# CDH20 Cadherin-20, Homo sapiens

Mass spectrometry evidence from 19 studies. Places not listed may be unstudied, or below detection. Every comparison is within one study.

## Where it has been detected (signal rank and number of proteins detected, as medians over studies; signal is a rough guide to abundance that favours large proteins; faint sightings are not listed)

  cerebrospinal fluid: #570 of 1000 (3 studies, 210 to 750)
  medulla oblongata: #1400 of 2900 (1 study)
  motor cortex: #1500 of 3000 (1 study)
  brainstem: #2100 of 4000 (1 study)
  olfactory bulb: #2000 of 3300 (1 study)
  frontal cortex: #2200 of 3700 (1 study)
  hippocampus: #2500 of 4200 (1 study)
  cerebellum: #2600 of 3900 (1 study)
  prefrontal cortex: #3900 of 8500 (1 study)
  dentate gyrus: #3200 of 4900 (1 study)
  substantia nigra: #3400 of 5200 (1 study)
  temporal cortex: #3700 of 5300 (1 study)
  white matter: #4200 of 6900 (1 study)
  brain: #3900 of 5700 (2 studies, 3500 to 4200)

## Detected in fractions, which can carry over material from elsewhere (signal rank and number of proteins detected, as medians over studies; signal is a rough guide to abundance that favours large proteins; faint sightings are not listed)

  spinal cord, synaptoneurosomes: #1400 of 5500 (1 study)

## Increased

  embryoid body differentiation vs undifferentiated stem cells, in embryoid bodies differentiated from human H9 embryonic stem cells vs human H9 embryonic stem cells: 1.9-fold (n=3)
  cerebral amyloid angiopathy vs non-demented controls (Braak 0-3), in frontal cortex tissue homogenates from human donors: 1.8-fold (n=5)
  semantic dementia vs non-demented controls, in laser-microdissected grey matter of temporal cortex from human post-mortem brain: 1.7-fold (n=22)

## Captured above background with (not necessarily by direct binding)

  nanoparticle set B enrichment vs no nanoparticles, in human cerebrospinal fluid peptides in the flow-through of mixed-mode anion exchange glycopeptide enrichment: 4.7-fold (n=2)

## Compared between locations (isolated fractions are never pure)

  isolated cerebral vessels vs bulk cortical tissue, in cortical brain tissue of healthy adult humans: 7.6-fold lower (n=4)